# TG 17:1_18:2_20:4

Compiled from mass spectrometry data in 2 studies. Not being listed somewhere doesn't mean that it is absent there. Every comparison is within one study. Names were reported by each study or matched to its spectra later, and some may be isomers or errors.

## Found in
blood plasma (Mus musculus)  1 study
liver (Mus musculus)  1 study
liver tumor (Mus musculus)  1 study